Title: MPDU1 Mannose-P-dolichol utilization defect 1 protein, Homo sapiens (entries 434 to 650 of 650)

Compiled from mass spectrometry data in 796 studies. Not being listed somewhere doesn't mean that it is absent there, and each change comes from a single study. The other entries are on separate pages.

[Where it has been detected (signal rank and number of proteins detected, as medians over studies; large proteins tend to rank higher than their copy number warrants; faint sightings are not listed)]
• Capan-2 cells [no. 3300 of 4900 (1 study)]
• RKO cells [no. 3300 of 5100 (4 studies, 2200 to 4800)]
• interventricular septum [no. 3500 of 5400 (1 study)]
• LS1034 cells [no. 4200 of 7900 (1 study)]
• MDA-MB-468 cells [no. 3300 of 4800 (2 studies, 2800 to 3800)]
• HLE-B3 cells [no. 3200 of 4600 (1 study)]
• bladder cancer cell lines [no. 3300 of 4900 (1 study)]
• HEL92.1.7 cells [no. 3600 of 5800 (1 study)]
• fibroblasts (Homo sapiens with human cytomegalovirus) [no. 3900 of 6600 (1 study)]
• EOL-1 cells [no. 3700 of 5900 (1 study)]
• UT-7 cells [no. 3700 of 5900 (1 study)]
• Huh7 cells (Homo sapiens with Severe acute respiratory syndrome coronavirus 2) [no. 4400 of 7600 (1 study)]
• A549-ACE2 cells (Homo sapiens with Severe acute respiratory syndrome coronavirus 2) [no. 3800 of 5700 (1 study)]
• proximal tubular epithelial cells [no. 4000 of 6400 (1 study)]
• pancreatic stroma [no. 3700 of 5300 (1 study)]
• LP-1 cells [no. 4600 of 8100 (1 study)]
• AsPC-1 cells [no. 4200 of 6700 (1 study)]
• pancreatic tumor [no. 4400 of 7600 (1 study)]
• SD-1 cells [no. 3900 of 5700 (1 study)]
• GAMG cells [no. 4300 of 7000 (2 studies, 3900 to 4800)]
• K029A cells [no. 4100 of 6300 (1 study)]
• A549-ACE2 cells (Homo sapiens with Severe acute respiratory syndrome-related coronavirus) [no. 3900 of 5700 (1 study)]
• 1BR3-hTERT cells [no. 4600 of 7400 (1 study)]
• Ewing sarcoma cells [no. 4500 of 7300 (1 study)]
• head and neck squamous cell carcinoma tumor [no. 5100 of 9200 (1 study)]
• 293T cells [no. 4600 of 7600 (1 study)]
• fibroblasts (Homo sapiens with Human betaherpesvirus 5) [no. 4400 of 6900 (1 study)]
• SKOV3-IP1 cells [no. 4300 of 6300 (1 study)]
• LM2 cells [no. 4600 of 7100 (1 study)]
• medulloblastoma tumor [no. 4900 of 8300 (1 study)]
• iPSC-derived neural cells [no. 5000 of 8300 (1 study)]
• 293T cells (Homo sapiens with Severe acute respiratory syndrome coronavirus 2) [no. 4800 of 7600 (1 study)]
• pancreatic islets [no. 4600 of 6900 (1 study)]
• cervical squamous cell carcinoma cells [no. 4400 of 6300 (1 study)]
• THP-1 macrophages (Homo sapiens with Vaccinia virus) [no. 4800 of 7200 (1 study)]
• valve interstitial cells [no. 5300 of 7600 (1 study)]
• D283 Med cells [no. 6600 of 9600 (1 study)]

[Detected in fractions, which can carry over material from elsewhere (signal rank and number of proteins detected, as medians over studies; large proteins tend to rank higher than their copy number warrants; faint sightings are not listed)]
• P493-6 cells, membranes [no. 26 of 2700 (1 study)]
• NLF cells, plasma membrane [no. 110 of 4300 (1 study)]
• NB-EBC1 cells, plasma membrane [no. 120 of 5000 (1 study)]
• ARPE-19 cells, late endosomes [no. 97 of 2400 (1 study)]
• NBL-S cells, plasma membrane [no. 160 of 4800 (1 study)]
• IMR-5 cells, plasma membrane [no. 180 of 4500 (1 study)]
• NGP cells, plasma membrane [no. 200 of 5500 (1 study)]
• lung adenocarcinoma cell lines, membranes [no. 160 of 2200 (1 study)]
• lung, extracellular vesicles [no. 160 of 1800 (1 study)]
• MDA-MB-231 cells, membranes [no. 250 of 4300 (1 study)]
• Kelly cells, plasma membrane [no. 220 of 3400 (1 study)]
• SH-SY5Y cells, plasma membrane [no. 300 of 4600 (1 study)]
• HEK293T cells, mitochondria [no. 280 of 2900 (1 study)]
• U2OS cells, mitochondrial membranes [no. 340 of 3600 (1 study)]
• brain white matter, myelin [no. 390 of 4600 (1 study)]
• A549 cells, late endosomes (Homo sapiens with Influenza A virus) [no. 490 of 7200 (1 study)]
• umbilical vein endothelial cells, mitochondria [no. 320 of 2900 (1 study)]
• SK-N-BE(2)-C cells, plasma membrane [no. 420 of 4900 (1 study)]
• glioblastoma cells, mitochondria-associated membranes [no. 540 of 7500 (1 study)]
• BEAS-2B cells, cytoplasm [no. 410 of 3800 (1 study)]
• K562 cells, mitochondria insoluble fraction [no. 390 of 2700 (1 study)]
• induced pluripotent stem cells, mitochondria-enriched membranes [no. 440 of 3300 (1 study)]
• fibroblasts, mitochondria-enriched membranes [no. 440 of 3100 (1 study)]
• umbilical vein endothelial cells, mitochondria (Homo sapiens with Acinetobacter baumannii) [no. 410 of 2600 (1 study)]
• myeloma plasma cells, cell surface [no. 380 of 2000 (1 study)]
• iPSC-derived cardiac fibroblast matrix, decellularized extracellular matrix [no. 640 of 5700 (1 study)]
• HEK293F cells, microsomes [no. 500 of 3500 (1 study)]
• neuroblastoma xenograft, plasma membrane [no. 570 of 4300 (1 study)]
• HEK293 cells, mitochondria [no. 740 of 7000 (2 studies, 610 to 870)]
• ARPE-19 cells, early endosomes [no. 460 of 2600 (1 study)]
• THP-1 macrophages, lipid droplets [no. 370 of 1600 (1 study)]
• A549 cells, early endosomes (Homo sapiens with Influenza A virus) [no. 840 of 7400 (1 study)]
• SHEP21N cells, membranes [no. 560 of 3200 (1 study)]
• SK-N-AS cells, plasma membrane [no. 670 of 4400 (1 study)]
• HEK293T cells, REEP5-positive ER membrane vesicles [no. 650 of 3700 (1 study)]
• MM.1S cells, cell surface [no. 580 of 2900 (1 study)]
• SH-SY5Y cells, cell surface [no. 520 of 2300 (1 study)]
• U2OS cells, mitochondria-enriched membranes [no. 720 of 3900 (1 study)]
• foreskin fibroblasts, cytoplasm [no. 900 of 5900 (1 study)]
• IMR-90 cells, insoluble fraction [no. 1100 of 7300 (1 study)]
• ascites, extracellular vesicles [no. 680 of 2900 (1 study)]
• fetal cortex cerebroids, insoluble extracellular matrix fraction [no. 650 of 2500 (1 study)]
• lung, soluble fraction [no. 620 of 2300 (1 study)]
• AMO-1 cells, cell surface [no. 760 of 3400 (1 study)]
• MRC-5 cells, membranes [no. 760 of 2800 (1 study)]
• liver, microsomes [no. 1000 of 3800 (1 study)]
• HEK293F cells, cytoplasm [no. 1400 of 5700 (1 study)]
• engineered vascular tissue, soluble extract [no. 1900 of 8100 (1 study)]
• IMR-90 cells, soluble fraction [no. 1800 of 7100 (1 study)]
• engineered vascular tissue, ECM-enriched extract (guanidine) [no. 2100 of 7800 (1 study)]

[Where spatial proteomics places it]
• endoplasmic reticulum [HEK293 cells, SGBS adipocytes, A549 cells]

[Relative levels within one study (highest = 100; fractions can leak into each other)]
• biliary tract cancer cell lines 100, liver cancer cell lines 94, pleura cancer cell lines 94, thyroid cancer cells 84, down to autonomic ganglia cancer cell lines 29
• hCMEC/D3 cells crude membranes 100, hCMEC/D3 cells plasma membrane 75, HBMEC/ciB cells crude membranes 69, HBMEC/ciB cells plasma membrane 45
• HCC1419 cells 100, MDA-MB-157 cells 87, MCF7 cells 73, T47D cells 68, down to HCC38 cells 41
• hepatocytes 100, Kupffer cells 50, hepatic stellate cells 23, liver sinusoidal endothelial cells 21
• SET-2 cells 100, ME-1 cells 43, EOL-1 cells 32, HEL92.1.7 cells 32, down to Kasumi-1 cells 7
• SK-MEL-1 cells 100, RPMI-7951 cells 96, SH-4 cells 89, SK-MEL-3 cells 89, down to G-361 cells 26
• Jurkat cells 100, TALL-104 cells 91, A3 cells 87, CCRF-SB cells 86, down to COG-LL-319h cells 32
• TT cells 100, SU.86.86 cells 50, COR-L24 cells 46, KYSE-270 cells 13
• adipocytes 100, stromal vascular fraction 59, white adipose tissue 26
• RPE1 cells 100, HEK293T cells 49, U2OS cells 43, HCT116 cells 28
• HuH-1 cells 100, Hep3B cells 72, HepG2 cells 62, HuH-6 cells 60, down to HLE cells 33
• MIA PaCa-2 cells 100, HPAC cells 43, PANC-1 cells 35, AsPC-1 cells 22, down to Panc 10.05 cells 1
• HuH-1 cells 100, Hep3B cells 71, PH5CM-LTb1 cells 65, PH5CH-LTm cells 65, down to HLE cells 33
• SH-SY5Y cells 100, NLF cells 54, NBL-S cells 47
• astrocytes 100, GIN28 cells 89, GIN8 cells 86, GIN31 cells 37
• KURAMOCHI cells 100, CaOV3 cells 82, A2780 cells 79, IGROV1 cells 52, down to NIH:OVCAR-3 cells 17
• fractions of HEK293T cells: REEP5-positive ER membrane vesicles 100, microsomes 9, whole 3
• fractions of HEK293T cells: SEC61b-positive ER membrane vesicles 100, microsomes 15, whole 6
• fractions of MDA-MB-231 cells: large extracellular vesicles 100, motile vesicles 86, blebbisomes 52, small extracellular vesicles 4

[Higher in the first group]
• osteogenic induction for 14 days vs growth medium (day 0), mock control cells — human ASC/TERT1 adipose-derived mesenchymal stem cells carrying an empty vector — 2.3-fold (n=3)
• ARDS vs healthy control — sorted CD14++CD16- classical blood monocytes of adults — 2-fold (n=4)
• triple-negative breast tumor vs matched adjacent non-tumor tissue — surgically resected breast tissue from patients with triple-negative breast cancer — 2.5-fold (n=9)
• Torin plus ATR inhibitor vs Torin alone — cultured human cells (FamC set) — 1.4-fold (n=4)
• rosiglitazone vs solvent control — adipocytes differentiated in culture from stromal vascular fraction cells of human subcutaneous adipose tissue — 2.5-fold (n=7)
• MG132 vs DMSO in cysteine-free medium — human HEK293T cells — 3.6-fold (n=4)
• HCMV infection (72 h) vs mock, in ZAP knockout cells — human HFF-1 foreskin fibroblasts — 1.6-fold (n=4)
• narciclasine (24 h) vs DMSO — human HMC3 microglial cells — 1.7-fold (n=3)
• Torin2 (24 h) vs DMSO — human HMC3 microglial cells — 1.8-fold (n=3)
• RSL3 vs vehicle (DMSO) — human HT-1080 fibrosarcoma cells — 1.4-fold (n=3)
• Inflachromene (5 days) vs untreated — proliferative early-passage human IMR90 lung fibroblasts — 1.7-fold (n=3)
• day 2 vs day 0 of neuronal differentiation — H9 human embryonic stem cells differentiating into induced neurons by NGN2 induction — 1.5-fold (n=2)
• day 6 vs day 0 of neuronal differentiation — H9 human embryonic stem cells differentiating into induced neurons by NGN2 induction — 1.6-fold (n=2)
• day 10 vs day 0 of neuronal differentiation — H9 human embryonic stem cells differentiating into induced neurons by NGN2 induction — 1.4-fold (n=2)
• day 12 vs day 0 of neuronal differentiation — H9 human embryonic stem cells differentiating into induced neurons by NGN2 induction — 1.7-fold (n=2)
• day 14 of neuronal induction vs undifferentiated iPSCs — human iPSC-derived cells carrying doxycycline-inducible NGN2, cultured feeder-free — 2-fold (n=3)
• day 7 of neuronal differentiation vs undifferentiated iPSCs — human KOLF2.1J iPSCs differentiated into neurons in culture — 3-fold (n=5)
• day 10 of neuronal differentiation vs undifferentiated iPSCs — human KOLF2.1J iPSCs differentiated into neurons in culture — 2.4-fold (n=5)
• day 14 of neuronal differentiation vs undifferentiated iPSCs — human KOLF2.1J iPSCs differentiated into neurons in culture — 2.7-fold (n=5)
• day 21 of neuronal differentiation vs undifferentiated iPSCs — human KOLF2.1J iPSCs differentiated into neurons in culture — 2.4-fold (n=5)
• day 28 of neuronal differentiation vs undifferentiated iPSCs — human KOLF2.1J iPSCs differentiated into neurons in culture — 2.5-fold (n=5)
• day 5 vs day 0 of doxycycline-induced NGN3 differentiation — human NGN3-inducible iPSC-derived neurons (NGN3m line) differentiated in culture — 2.2-fold (n=3)
• day 5 vs day 3 of doxycycline-induced NGN3 differentiation — human NGN3-inducible iPSC-derived neurons (NGN3m line) differentiated in culture — 1.8-fold (n=3)
• day 4 of differentiation vs day 0 iPSCs — human Ff-I01 iPSCs differentiated into hepatocyte-like cells in 2D culture — 2-fold (n=2)
• day 7 of differentiation vs day 0 iPSCs — human Ff-I01 iPSCs differentiated into hepatocyte-like cells in 2D culture — 3.2-fold (n=3)
• day 9 of differentiation vs day 0 iPSCs — human Ff-I01 iPSCs differentiated into hepatocyte-like cells in 2D culture — 2.9-fold (n=3)
• day 11 of differentiation vs day 0 iPSCs — human Ff-I01 iPSCs differentiated into hepatocyte-like cells in 2D culture — 3-fold (n=3); this study has 3 more such comparisons
• imatinib-resistant ImR vs parental K562, both drug-free — human K562 chronic myeloid leukemia cells and their imatinib-resistant derivative ImR — 1.3-fold (n=4)
• NASH vs healthy liver — liver biopsies from adults — quantified only in NASH (n=4)
• TGF-β1 (10 days) vs untreated — human MCF10A cells — 1.7-fold (n=2)
• 3T3-L1A-derived extracellular vesicles (2 µg/ml, 48 h) vs untreated — human MCF-7 breast cancer cells — 1.8-fold (n=9)
• PRLX-93936 (500 nM, 10 h) vs DMSO — human PANC-1 pancreatic cancer cells — 1.5-fold (n=3)
• day 59 duct-like organoids vs day 13 pancreatic progenitors — pancreatic cells differentiated in vitro from human embryonic stem cell line HUES8 — 1.5-fold (n=3)
• day 18 vs day 0 of neuronal induction, 3D culture — human ReNcell neural stem cells differentiated into neurons — 1.5-fold (n=2)
• palbociclib alone (enlarged) vs palbociclib plus Torin1 for 6 days — human RPE1 cells arrested in G1 with palbociclib — 1.6-fold (n=3)
• 10 µM TBBPA vs DMSO (8 days) — in vitro differentiated human SGBS adipocytes — 1.6-fold (n=4)
• differentiated vs undifferentiated, wild type — human SH-SY5Y neuroblastoma cells — 1.9-fold (n=3)
• FT671 vs DMSO, undifferentiated — human SH-SY5Y neuroblastoma cells — 1.6-fold (n=3)
• retinoic acid in 10% FBS for 6 days vs undifferentiated — human SH-SY5Y neuroblastoma cells — 2.7-fold (n=3)
• retinoic acid in 3% FBS for 6 days vs undifferentiated — human SH-SY5Y neuroblastoma cells — 3.6-fold (n=3)
• differentiation for 10 days vs undifferentiated, wild type — human SH-SY5Y neuroblastoma cells — 2.2-fold (n=3)
• DON vs untreated — human U1 promonocytic cells latently infected with HIV-1 — 1.4-fold (n=3)
• DON vs untreated — human U937 promonocytic cells — 1.5-fold (n=3)
• DON plus prostratin vs untreated — human U937 promonocytic cells — 1.6-fold (n=3)
• reconditioning with whole blood vs decellularized — tissue-engineered human veins — 2.4-fold (n=15)

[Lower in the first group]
• 22Rv1 prostate cancer cells vs benign RWPE-1 cells, both in MEM — human 22Rv1 prostate cancer cells vs human RWPE-1 benign prostate epithelial cells — 1.6-fold (n=3)
• MDM2 knockout vs non-targeting control, both infected with SARS-CoV-2 — human A549 lung adenocarcinoma cells expressing ACE2 and H2B-mRFP, infected with SARS-CoV-2 — 1.6-fold (n=4)
• SARS-CoV-2 infection vs mock — primary human brain astrocytes cultured from healthy cortical tissue — 1.4-fold (n=3)
• HIV-1 and SARS-CoV-2 co-infection vs mock — primary human brain astrocytes cultured from healthy cortical tissue — 1.5-fold (n=3)
• hESC-macrophage engraftment vs no macrophages, day 3 — engineered cardiac microtissues from human embryonic stem cell-derived cardiomyocytes and fibroblasts — 1.7-fold (n=7)
• Torin vs DMSO — cultured human cells (FamC set) — 1.6-fold (n=4)
• 14 days of differentiation (PBS) vs undifferentiated — human neural stem cells differentiated in culture for 14 days vs human neural stem cells in culture — 1.8-fold (n=3)
• 60 days of differentiation vs undifferentiated stem cells — human neocortex-derived neuroepithelial stem cell cultures — 1.6-fold (n=3)
• 90 days of differentiation vs undifferentiated stem cells — human neocortex-derived neuroepithelial stem cell cultures — 1.6-fold (n=3)
• menadione vs untreated — human DU145 prostate cancer cells — 1.6-fold (n=4)
• neoplastic parenchyma vs histologically healthy acinar parenchyma — microdissected parenchymal regions of pancreas from pancreatic ductal adenocarcinoma patients — 1.7-fold (n=9)
• STIL vs FOXJ1-negative epithelium — laser-microdissected epithelial cells from human fallopian tube lesions and high-grade serous carcinoma — 1.6-fold (n=8)
• 5 µM FRB56 vs untreated — patient-derived GNS166 glioma stem cells cultured as adherent neural stem cell cultures — 1.6-fold (n=4)
• HNF4A DNA-binding domain deletion vs wild type, at day 16 — immature hepatocytes (day 16 of differentiation) derived from human embryonic stem cells — 1.7-fold (n=4)
• day 40 neurons vs undifferentiated iPSCs — human iPSC-derived NGN2-induced glial-free excitatory neurons (igNeurons) differentiated from iPSCs — 2.4-fold (n=3)
• day 17 of differentiation vs day 0 — human induced pluripotent stem cells differentiated into keratinocytes in culture — 4.8-fold (n=5)
• hepatocellular carcinoma tumor vs adjacent non-tumor tissue — liver tissue from patients with hepatocellular carcinoma — 2.7-fold (n=124)
• hepatocellular carcinoma tumor vs matched adjacent non-tumor tissue — liver tissue of hepatocellular carcinoma patients — 2.1-fold (n=8)
• long-term estrogen-deprived (LTED) vs parental, both serum-starved and unstimulated — human MCF7 breast cancer cells — 3.1-fold (n=3)
• long-term estrogen-deprived (LTED) cells in their own estrogen-free medium vs parental cells in normal medium — human MCF7 breast cancer cells — 2.8-fold (n=3)
• long-term estrogen deprivation vs parental regular medium — human MCF7 breast cancer cells — 2.4-fold (n=3)
• acinar cell carcinoma vs normal — formalin-fixed paraffin-embedded pancreas tissue from people — 2.5-fold (n=9)
• pancreatoblastoma vs normal — formalin-fixed paraffin-embedded pancreas tissue from people — 1.9-fold (n=9)
• pancreatic ductal adenocarcinoma vs normal — formalin-fixed paraffin-embedded pancreas tissue from people — 2.4-fold (n=9)
• PC3 prostate cancer cells vs benign RWPE-1 cells, both in MEM — human PC3 prostate cancer cells vs human RWPE-1 benign prostate epithelial cells — 3.1-fold (n=3)
• doxycycline-induced EWSR1-FLI1 knockdown vs untreated — human RD-ES Ewing sarcoma cells with doxycycline-inducible EWSR1-FLI1 shRNA — 1.7-fold (n=3)
• 500 nM decitabine vs untreated — human SKOV3-IP1 ovarian cancer cells — 5.5-fold (n=3)
• MZ1-resistant vs parental — human SUM159 breast cancer cells — 2-fold (n=4)

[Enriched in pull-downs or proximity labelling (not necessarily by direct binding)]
• HA-SARS-CoV-2 NSP6 pull-down vs control pull-down — anti-HA pull-downs from human A549 cells expressing HA-tagged viral proteins — 4.3-fold (n=4)
• 3xFLAG-AMBRA1 pull-down vs 3xFLAG alone — anti-FLAG pull-downs from human BT-12 atypical teratoid rhabdoid tumor cells — quantified only in BT12 AMBRA1 (n=5)
• x-alk-TA probe with UV vs without UV — neutravidin pull-downs of clicked probe-labeled proteins from human epithelial cancer cells — 4.5-fold (n=4)
• CD47 pull-down vs control vector — anti-HA pull-downs from human glioblastoma cells — quantified only in CD47 full length (n=3)
• GFP-FIP200 pull-down vs GFP alone, EBSS starvation for 2 h — GFP-Trap pull-downs from doxycycline-induced human Flp-In T-REx 293 cells — 5.9-fold (n=3)
• ATP5MG-tFT pull-down vs pull-down from cells without fusion protein — GFP-Trap pull-downs from human HEK293 Flp-In T-REx cells — quantified only in ATP5MG-tFT (n=4)
• GFP-NRBP1 pull-down vs wild-type cells (no GFP), untreated — anti-GFP pull-downs from human HEK293 cells — 2.4-fold (n=5, technical repeats)
• GFP-NRBP1 pull-down vs wild-type cells (no GFP), both treated with 0.5 M sorbitol for 30 min — anti-GFP pull-downs from human HEK293 cells — 2-fold (n=5, technical repeats)
• ER-tag anti-HA IP vs control-tag IP — human HEK293T cells expressing EMC3-mScarlet epitope-tag constructs — quantified only in ER IP (n=3)
• HBc-HA pull-down vs empty vector control pull-down — anti-HA pull-downs from human HepG2-NTCP cells transfected with empty vector or HA-tagged hepatitis B virus core protein — 2.6-fold (n=3)
• 673A-Ald probe pull-down vs DMSO no-probe control — streptavidin pull-downs from human cells with doxycycline-induced NRAS Q61R expression after 14 days of senescence induction — 8.6-fold (n=4)
• ZDHHC20(Y181G) vs wild-type ZDHHC20, both labelled with 18-Bz probe — probe-labelled, click-enriched proteins from human PANC-1 cells overexpressing ZDHHC20 — quantified only in Y181G mutant (n=4)
• OB-b3 probe (1 µM) vs null probe (20 µM) — biotin-azide Neutravidin pull-downs of photo-crosslinked probe-labelled proteins from human SJSA-1 cells — 12-fold (n=4)
• OP-1 probe (10 µM) vs null probe (20 µM) — biotin-azide Neutravidin pull-downs of photo-crosslinked probe-labelled proteins from human SJSA-1 cells — 3.9-fold (n=4)
• PP-2 probe (5 µM) vs null probe (20 µM) — biotin-azide Neutravidin pull-downs of photo-crosslinked probe-labelled proteins from human SJSA-1 cells — 11-fold (n=4)
• probe PP-2 vs parent compound without probe — biotin-neutravidin enrichments of photo-crosslinked, clicked proteins from human SJSA-1 osteosarcoma cells — quantified only in probe (n=4)

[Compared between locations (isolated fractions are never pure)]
• primary adipocytes vs stromal vascular fraction — Homo sapiens — 1.6-fold higher (n=7)
• density fraction 7 (mitochondria-enriched EVs) vs fraction 4 (endo-lysosomal-enriched EVs) — extracellular vesicles isolated by density gradient from postmortem brain tissue of individuals with Alzheimer's disease — 2-fold higher (n=8)
• density fraction 8 vs fraction 1 — extracellular vesicles isolated by density gradient from postmortem brain tissue of individuals with Alzheimer's disease — 14-fold higher (n=5)
• membrane/organelle fraction vs cytosol, resting cells — Homo sapiens CD4+ T cells — 7-fold higher (n=3)
• isolated cerebral vessels vs bulk cortical tissue — cortical brain tissue of healthy adult humans — 19-fold higher (n=4)
• embryonic stem cells vs foreskin fibroblasts — Homo sapiens — 2-fold lower (n=3)
• fibroblasts vs embryonic stem cells — Homo sapiens — 1.7-fold higher (n=3)
• nuclear vs cytoplasmic fraction, mock-infected — Homo sapiens foreskin fibroblasts — 5-fold lower (n=3)
• plasma membrane vs crude membrane in HBMEC/ciB cells — Homo sapiens HBMEC/ciB cells — 1.6-fold lower (n=3)
• HBMEC/ciB vs hCMEC/D3 plasma membrane — Homo sapiens plasma membrane — 1.7-fold lower (n=3)
• nuclear fraction vs cytoplasmic fraction — Homo sapiens HEK293F cells — quantified only in cytoplasm input (n=4)
• microsomes vs cell lysate — human HEK293T cells expressing cleavable epitope-tagged REEP5 — 3.2-fold higher (n=3)
• hepatic stellate cells vs hepatocytes — Homo sapiens — 3.9-fold lower (n=3)
• hiPS cells vs HEK293 cells, both carrying inducible KRAB-dCas9 — Homo sapiens — 2-fold higher (n=3)
• KURAMOCHI vs OVSAHO cells — Homo sapiens — 2.6-fold higher (n=6)
• KURAMOCHI vs NIHOVCAR3 cells — Homo sapiens — 5.7-fold higher (n=6)
• liver sinusoidal endothelial cells vs hepatocytes — Homo sapiens — 4.8-fold lower (n=3)
• MoVes vs small EVs — extracellular vesicles from human MDA-MB-231 breast cancer cells — 21-fold higher (n=3)
• ductal organoids vs exocrine tissue — Homo sapiens — quantified only in Ductal organoids (n=2)
• PC3 vs 22RV1 cells, both vehicle controls in full medium — Homo sapiens — 3.6-fold lower (n=2)
• whole adipose tissue vs stromal vascular fraction — Homo sapiens — 2.2-fold lower (n=7)